# Homo sapiens Matrilin-4 (MATN4) [O95460]

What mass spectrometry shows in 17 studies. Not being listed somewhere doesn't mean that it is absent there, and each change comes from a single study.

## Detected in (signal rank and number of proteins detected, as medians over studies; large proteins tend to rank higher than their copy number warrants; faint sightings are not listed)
NP/inner annulus fibrosus	rank 180 of 990 (1 study)
inner annulus fibrosus	rank 200 of 970 (1 study)
nucleus pulposus	rank 180 of 830 (1 study)
midbrain organoids	rank 550 of 6300 (1 study)
outer annulus fibrosus	rank 330 of 1500 (1 study)
articular cartilage	rank 260 of 630 (3 studies, 34 to 1000)
urine	rank 520 of 1700 (4 studies, 350 to 690)
meninges	rank 730 of 3100 (1 study)
iPSC-derived skeletal muscle cells	rank 530 of 1200 (1 study)
breast tumor	rank 2000 of 5400 (2 studies, 1700 to 2300)
skin	rank 2300 of 3700 (3 studies, 540 to 2600)

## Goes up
term vs second trimester gestation, in extracellular vesicles isolated from human amniotic fluid: 2.3-fold (n=6)